# Plasmodium falciparum LytB – 4-hydroxy-3-methylbut-2-enyl diphosphate reductase, apicoplast

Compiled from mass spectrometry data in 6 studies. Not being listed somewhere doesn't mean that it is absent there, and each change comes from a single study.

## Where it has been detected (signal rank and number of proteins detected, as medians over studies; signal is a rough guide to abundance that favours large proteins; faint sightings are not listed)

asexual blood stage (Plasmodium falciparum with Homo sapiens): no. 1300 of 5900 (1 study)
cultured cells: no. 1200 of 3800 (2 studies, 1100 to 1200)
gametocytes: no. 1100 of 3300 (2 studies, 850 to 1400)
ookinetes: no. 770 of 1400 (1 study)
stage V gametocytes: no. 1300 of 2300 (1 study)